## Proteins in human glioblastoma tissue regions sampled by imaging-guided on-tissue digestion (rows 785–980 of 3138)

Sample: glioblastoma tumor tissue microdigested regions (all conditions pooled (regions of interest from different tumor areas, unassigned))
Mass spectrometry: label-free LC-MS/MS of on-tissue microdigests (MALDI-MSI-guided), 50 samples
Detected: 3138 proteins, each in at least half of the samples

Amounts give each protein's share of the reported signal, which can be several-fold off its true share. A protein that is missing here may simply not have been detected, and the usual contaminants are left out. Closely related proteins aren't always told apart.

Alpha-1-acid glycoprotein 1 (ORM1) [P02763]: 0.012%, found in 41 of 50; Protein TFG (TFG) [Q92734]: 0.012%; Nck-associated protein 1 (NCKAP1) [Q9Y2A7]: 0.012%, found in 49 of 50; Mitogen-activated protein kinase 3 (MAPK3) [P27361]: 0.012%; Serine/threonine-protein phosphatase 2A 55 kDa regulatory subunit B alpha isoform (PPP2R2A) [P63151]: 0.012%; Talin-2 (TLN2) [Q9Y4G6]: 0.012%; Methylcrotonoyl-CoA carboxylase beta chain, mitochondrial (MCCC2) [Q9HCC0]: 0.012%; Guanine nucleotide-binding protein G(I)/G(S)/G(O) subunit gamma-12 (GNG12) [Q9UBI6]: 0.012%; NAD(P)H-hydrate epimerase (NAXE) [Q8NCW5]: 0.012%; AP-2 complex subunit alpha-2 (AP2A2) [O94973]: 0.012%, found in 48 of 50; Non-POU domain-containing octamer-binding protein (NONO) [Q15233]: 0.012%, found in 49 of 50; Lysine--tRNA ligase (KARS1) [Q15046]: 0.012%; E3 ubiquitin-protein ligase HUWE1 (HUWE1) [Q7Z6Z7]: 0.012%; Cdc42 effector protein 4 (CDC42EP4) [Q9H3Q1]: 0.012%, found in 49 of 50; Quinone oxidoreductase (CRYZ) [Q08257]: 0.012%, found in 49 of 50; Aldehyde dehydrogenase 1A1 (ALDH1A1) [P00352]: 0.012%; Coronin-1B (CORO1B) [Q9BR76]: 0.012%; Vesicle-associated membrane protein 2 (VAMP2) [P63027]: 0.012%, found in 49 of 50; 182 kDa tankyrase-1-binding protein (TNKS1BP1) [Q9C0C2]: 0.012%; Misshapen-like kinase 1 (MINK1) [Q8N4C8]: 0.012%; Ubiquitin carboxyl-terminal hydrolase 14 (USP14) [P54578]: 0.012%; Rabankyrin-5 (ANKFY1) [Q9P2R3]: 0.012%, found in 49 of 50; DNA repair nuclease/redox regulator APEX1 (APEX1) [P27695]: 0.012%; NADH dehydrogenase [ubiquinone] iron-sulfur protein 2, mitochondrial (NDUFS2) [O75306]: 0.012%; NADH-cytochrome b5 reductase 1 (CYB5R1) [Q9UHQ9]: 0.012%; Aflatoxin B1 aldehyde reductase member 2 (AKR7A2) [O43488]: 0.012%, found in 49 of 50; Succinate-semialdehyde dehydrogenase, mitochondrial (ALDH5A1) [P51649]: 0.012%, found in 49 of 50.
Ragulator complex protein LAMTOR1 (LAMTOR1) [Q6IAA8]: 0.012%; Eukaryotic translation initiation factor 5B (EIF5B) [O60841]: 0.012%; Prothrombin (F2) [P00734]: 0.012%, found in 49 of 50; Thioredoxin-like protein 1 (TXNL1) [O43396]: 0.011%, found in 48 of 50; Guanine nucleotide-binding protein G(I)/G(S)/G(O) subunit gamma-2 (GNG2) [P59768]: 0.011%, found in 47 of 50; Dynein light chain roadblock-type 1 (DYNLRB1/DYNLRB2) [Q9NP97]: 0.011%; Mitochondrial 2-oxoglutarate/malate carrier protein (SLC25A11) [Q02978]: 0.011%, found in 49 of 50; 26S proteasome non-ATPase regulatory subunit 6 (PSMD6) [Q15008]: 0.011%; V-type proton ATPase 116 kDa subunit a 1 (ATP6V0A1) [Q93050]: 0.011%; Thioredoxin domain-containing protein 5 (TXNDC5) [Q8NBS9]: 0.011%; Phosphatidylinositol transfer protein alpha isoform (PITPNA) [Q00169]: 0.011%; Ubiquitin-like modifier-activating enzyme 6 (UBA6) [A0AVT1]: 0.011%; Ubiquitin-like FUBI-ribosomal protein eS30 fusion protein (FAU) [P62861]: 0.011%; PC4 and SFRS1-interacting protein (PSIP1) [O75475]: 0.011%; Calcium-regulated heat-stable protein 1 (CARHSP1) [Q9Y2V2]: 0.011%, found in 49 of 50; Trifunctional purine biosynthetic protein adenosine-3 (GART) [P22102]: 0.011%; Cell cycle and apoptosis regulator protein 2 (CCAR2) [Q8N163]: 0.011%; Dystrobrevin alpha (DTNA) [Q9Y4J8]: 0.011%; Electrogenic sodium bicarbonate cotransporter 1 (SLC4A4) [Q9Y6R1]: 0.011%, found in 48 of 50; Jupiter microtubule associated homolog 1 (JPT1) [Q9UK76]: 0.011%; Receptor expression-enhancing protein 5 (REEP5) [Q00765]: 0.011%, found in 34 of 50; Small COPII coat GTPase SAR1A (SAR1A) [Q9NR31]: 0.011%, found in 49 of 50; Lethal(2) giant larvae protein homolog 1 (LLGL1) [Q15334]: 0.011%; Large ribosomal subunit protein uL13 (RPL13A/RPL13AP3) [P40429]: 0.011%; Reticulocalbin-2 (RCN2) [Q14257]: 0.011%; Leucine-rich repeat-containing protein 59 (LRRC59) [Q96AG4]: 0.011%; Rap1 GTPase-GDP dissociation stimulator 1 (RAP1GDS1) [P52306]: 0.011%.
Proteasome subunit alpha type-2 (PSMA2) [P25787]: 0.011%; Coagulation factor XIII A chain (F13A1) [P00488]: 0.011%, found in 48 of 50; Protein SET (SET) [Q01105]: 0.011%, found in 48 of 50; Nucleoprotein TPR (TPR) [P12270]: 0.011%; Tubulin-folding cofactor B (TBCB) [Q99426]: 0.011%; 3-ketoacyl-CoA thiolase, peroxisomal (ACAA1) [P09110]: 0.011%; Glutathione S-transferase LANCL1 (LANCL1) [O43813]: 0.011%, found in 48 of 50; Adenylate kinase 2, mitochondrial (AK2) [P54819]: 0.011%, found in 49 of 50; Large ribosomal subunit protein eL15 (RPL15) [P61313]: 0.011%; Sorting nexin-3 (SNX3) [O60493]: 0.011%; Transportin-1 (TNPO1) [Q92973]: 0.011%; cAMP-dependent protein kinase catalytic subunit beta (PRKACB) [P22694]: 0.011%; Sorting nexin-12 (SNX12) [Q9UMY4]: 0.011%; Histidine--tRNA ligase, cytoplasmic (HARS1) [P12081]: 0.011%; Gamma-soluble NSF attachment protein (NAPG) [Q99747]: 0.011%; Transforming growth factor-beta-induced protein ig-h3 (TGFBI) [Q15582]: 0.011%, found in 45 of 50; Synaptobrevin homolog YKT6 (YKT6) [O15498]: 0.011%; 116 kDa U5 small nuclear ribonucleoprotein component (EFTUD2) [Q15029]: 0.011%, found in 49 of 50; Calcium/calmodulin-dependent protein kinase type II subunit delta (CAMK2D) [Q13557]: 0.011%, found in 49 of 50; Proteasome subunit alpha type-1 (PSMA1) [P25786]: 0.011%; Omega-amidase NIT2 (NIT2) [Q9NQR4]: 0.011%, found in 48 of 50; Histone H2A type 1-C (H2AC6/H2AC25/H2AC4) [Q93077]: 0.011%, found in 47 of 50; Sorting nexin-1 (SNX1) [Q13596]: 0.011%; Tropomyosin beta chain (TPM2) [P07951]: 0.011%, found in 48 of 50; U5 small nuclear ribonucleoprotein 200 kDa helicase (SNRNP200) [O75643]: 0.011%; Thy-1 membrane glycoprotein (THY1) [P04216]: 0.011%, found in 46 of 50; Importin-5 (IPO5) [O00410]: 0.011%.
Succinate--CoA ligase [ADP-forming] subunit beta, mitochondrial (SUCLA2) [Q9P2R7]: 0.011%; Tropomyosin alpha-1 chain (TPM1) [P09493]: 0.011%; Synaptojanin-1 (SYNJ1) [O43426]: 0.011%; Delta(3,5)-Delta(2,4)-dienoyl-CoA isomerase, mitochondrial (ECH1) [Q13011]: 0.011%, found in 49 of 50; Proteasome activator complex subunit 2 (PSME2) [Q9UL46]: 0.011%; Vesicle-associated membrane protein-associated protein B/C (VAPB) [O95292]: 0.011%; N-acetyl-D-glucosamine kinase (NAGK) [Q9UJ70]: 0.01%, found in 48 of 50; Transgelin (TAGLN) [Q01995]: 0.01%, found in 48 of 50; Septin-6 (SEPTIN6) [Q14141]: 0.01%, found in 49 of 50; Glutaminase kidney isoform, mitochondrial (GLS) [O94925]: 0.01%, found in 49 of 50; Succinate--CoA ligase [GDP-forming] subunit beta, mitochondrial (SUCLG2) [Q96I99]: 0.01%; Single-stranded DNA-binding protein, mitochondrial (SSBP1) [Q04837]: 0.01%, found in 47 of 50; Tropomodulin-1 (TMOD1) [P28289]: 0.01%; Formin-like protein 2 (FMNL2) [Q96PY5]: 0.01%; DCC-interacting protein 13-alpha (APPL1) [Q9UKG1]: 0.01%; Sideroflexin-3 (SFXN3) [Q9BWM7]: 0.01%; Pre-B-cell leukemia transcription factor-interacting protein 1 (PBXIP1) [Q96AQ6]: 0.01%; Methanethiol oxidase (SELENBP1) [Q13228]: 0.01%, found in 49 of 50; Isoleucine--tRNA ligase, mitochondrial (IARS2) [Q9NSE4]: 0.01%; ADP-ribosylation factor-like protein 8A (ARL8A) [Q96BM9]: 0.01%; Proteasome subunit beta type-2 (PSMB2) [P49721]: 0.01%; Kinesin-like protein KIF21A (KIF21A) [Q7Z4S6]: 0.01%; Actin-related protein 2/3 complex subunit 3 (ARPC3) [O15145]: 0.01%; SEC14-like protein 2 (SEC14L2) [O76054]: 0.01%; Programmed cell death protein 5 (PDCD5) [O14737]: 0.01%; NAD-dependent protein deacetylase sirtuin-2 (SIRT2) [Q8IXJ6]: 0.01%; Destrin (DSTN) [P60981]: 0.01%, found in 46 of 50.
Ubiquinone biosynthesis monooxygenase COQ6, mitochondrial (COQ6) [Q9Y2Z9]: 0.01%, found in 38 of 50; Syntaxin-7 (STX7) [O15400]: 0.01%; AP-2 complex subunit mu (AP2M1) [Q96CW1]: 0.01%, found in 49 of 50; Vacuolar protein sorting-associated protein 4B (VPS4B) [O75351]: 0.01%; NAD-dependent malic enzyme, mitochondrial (ME2) [P23368]: 0.01%; Putative hydrolase DDAH2 (DDAH2) [O95865]: 0.01%; Large ribosomal subunit protein uL18 (RPL5) [P46777]: 0.01%, found in 49 of 50; 26S proteasome non-ATPase regulatory subunit 14 (PSMD14) [O00487]: 0.01%; Small ribosomal subunit protein eS17 (RPS17) [P08708]: 0.01%; Calpain small subunit 1 (CAPNS1) [P04632]: 0.01%, found in 49 of 50; Patatin-like phospholipase domain-containing protein 6 (PNPLA6) [Q8IY17]: 0.0099%, found in 37 of 50; 14 kDa phosphohistidine phosphatase (PHPT1) [Q9NRX4]: 0.0099%, found in 49 of 50; Translin (TSN) [Q15631]: 0.0099%, found in 48 of 50; Nucleobindin-1 (NUCB1) [Q02818]: 0.0099%; Glutamine--tRNA ligase (QARS1) [P47897]: 0.0098%; Large ribosomal subunit protein uL15 (RPL27A) [P46776]: 0.0098%, found in 29 of 50; Transmembrane emp24 domain-containing protein 10 (TMED10) [P49755]: 0.0098%; Aldehyde dehydrogenase family 3 member A2 (ALDH3A2) [P51648]: 0.0098%; Peptidyl-prolyl cis-trans isomerase FKBP2 (FKBP2) [P26885]: 0.0098%; Serine/arginine repetitive matrix protein 2 (SRRM2) [Q9UQ35]: 0.0098%; Heat shock protein 75 kDa, mitochondrial (TRAP1) [Q12931]: 0.0097%; Coatomer subunit beta' (COPB2) [P35606]: 0.0097%; Cytochrome c1, heme protein, mitochondrial (CYC1) [P08574]: 0.0097%; Heat shock 70 kDa protein 4L (HSPA4L) [O95757]: 0.0097%; Histone H1.3 (H1-3) [P16402]: 0.0097%, found in 34 of 50; Arf-GAP domain and FG repeat-containing protein 1 (AGFG1) [P52594]: 0.0096%; Twinfilin-2 (TWF2) [Q6IBS0]: 0.0096%.
Enolase-phosphatase E1 (ENOPH1) [Q9UHY7]: 0.0096%; Proteasome subunit beta type-1 (PSMB1) [P20618]: 0.0096%; Adenosine 5'-monophosphoramidase HINT2 (HINT2) [Q9BX68]: 0.0096%; Eukaryotic translation initiation factor 2 subunit 1 (EIF2S1) [P05198]: 0.0096%; Protein NipSnap homolog 2 (NIPSNAP2) [O75323]: 0.0095%, found in 48 of 50; Calmodulin-3 (CALM3/CALM2/CALM1) [P0DP25]: 0.0095%, found in 45 of 50; Inter-alpha-trypsin inhibitor heavy chain H4 (ITIH4) [Q14624]: 0.0095%, found in 49 of 50; Extended synaptotagmin-1 (ESYT1) [Q9BSJ8]: 0.0094%; Neurofascin (NFASC) [O94856]: 0.0094%, found in 43 of 50; Ras-related protein Rab-5C (RAB5C) [P51148]: 0.0094%, found in 45 of 50; Septin-10 (SEPTIN10) [Q9P0V9]: 0.0094%; Serine/arginine-rich splicing factor 1 (SRSF1) [Q07955]: 0.0094%; CD99 antigen (CD99) [P14209]: 0.0094%, found in 48 of 50; Cytochrome c oxidase subunit 2 (MT-CO2) [P00403]: 0.0094%, found in 48 of 50; General transcription factor II-I (GTF2I) [P78347]: 0.0094%; AP-3 complex subunit delta-1 (AP3D1) [O14617]: 0.0093%; ATP-binding cassette sub-family D member 3 (ABCD3) [P28288]: 0.0093%; Histone-binding protein RBBP4 (RBBP4) [Q09028]: 0.0093%, found in 49 of 50; MICOS complex subunit MIC19 (CHCHD3) [Q9NX63]: 0.0093%; Glucose 1,6-bisphosphate synthase (PGM2L1) [Q6PCE3]: 0.0093%; Ras GTPase-activating protein-binding protein 2 (G3BP2) [Q9UN86]: 0.0093%; Tripeptidyl-peptidase 2 (TPP2) [P29144]: 0.0093%, found in 49 of 50; Signal transducer and activator of transcription 3 (STAT3) [P40763]: 0.0093%, found in 49 of 50; Adipocyte plasma membrane-associated protein (APMAP) [Q9HDC9]: 0.0092%; Exportin-1 (XPO1) [O14980]: 0.0092%, found in 49 of 50; Rho guanine nucleotide exchange factor 7 (ARHGEF7) [Q14155]: 0.0092%; Stomatin (STOM) [P27105]: 0.0092%, found in 49 of 50.
Delta-aminolevulinic acid dehydratase (ALAD) [P13716]: 0.0092%, found in 48 of 50; Low molecular weight phosphotyrosine protein phosphatase (ACP1) [P24666]: 0.0092%, found in 49 of 50; Actin-binding LIM protein 1 (ABLIM1) [O14639]: 0.0092%, found in 49 of 50; Large ribosomal subunit protein uL16 (RPL10) [P27635]: 0.0092%, found in 49 of 50; Unconventional myosin-VI (MYO6) [Q9UM54]: 0.0092%; Zinc finger CCCH-type antiviral protein 1 (ZC3HAV1) [Q7Z2W4]: 0.0092%; Phosphoribosyl pyrophosphate synthase-associated protein 2 (PRPSAP2) [O60256]: 0.0092%; Breast carcinoma-amplified sequence 1 (BCAS1) [O75363]: 0.0092%, found in 35 of 50; Coronin-1A (CORO1A) [P31146]: 0.0091%; Beta-soluble NSF attachment protein (NAPB) [Q9H115]: 0.0091%, found in 48 of 50; Multifunctional protein CAD (CAD) [P27708]: 0.0091%, found in 49 of 50; ATP synthase F(0) complex subunit k, mitochondrial (ATP5MK) [Q96IX5]: 0.0091%, found in 49 of 50; Methionine adenosyltransferase 2 subunit beta (MAT2B) [Q9NZL9]: 0.0091%; Dipeptidyl peptidase 3 (DPP3) [Q9NY33]: 0.0091%; Mitochondrial import receptor subunit TOM70 (TOMM70) [O94826]: 0.0091%; Thymidine phosphorylase (TYMP) [P19971]: 0.0091%, found in 47 of 50; Sorting nexin-5 (SNX5) [Q9Y5X3]: 0.0091%; Protein RUFY3 (RUFY3) [Q7L099]: 0.0091%, found in 48 of 50; Tenascin-R (TNR) [Q92752]: 0.0091%, found in 39 of 50; Plasminogen (PLG) [P00747]: 0.009%, found in 46 of 50; Importin-7 (IPO7) [O95373]: 0.009%; Phosphopentomutase (PGM2) [Q96G03]: 0.009%; Syntaxin-1A (STX1A) [Q16623]: 0.009%, found in 36 of 50; Mannose-6-phosphate isomerase (MPI) [P34949]: 0.009%; Stomatin-like protein 2, mitochondrial (STOML2) [Q9UJZ1]: 0.0089%; Large ribosomal subunit protein eL14 (RPL14) [P50914]: 0.0089%, found in 38 of 50; NADH dehydrogenase [ubiquinone] 1 beta subcomplex subunit 4 (NDUFB4) [O95168]: 0.0089%.
Ubiquitin-conjugating enzyme E2 L3 (UBE2L3) [P68036]: 0.0089%; Glycerol-3-phosphate dehydrogenase, mitochondrial (GPD2) [P43304]: 0.0089%; Visinin-like protein 1 (VSNL1) [P62760]: 0.0089%, found in 41 of 50; General vesicular transport factor p115 (USO1) [O60763]: 0.0089%; Microtubule-associated protein 1 light chain 3 beta (MAP1LC3B/MAP1LC3B2) [Q9GZQ8]: 0.0088%; Nascent polypeptide-associated complex subunit alpha, muscle-specific form (NACA) [E9PAV3]: 0.0088%, found in 48 of 50; Crk-like protein (CRKL) [P46109]: 0.0088%, found in 49 of 50.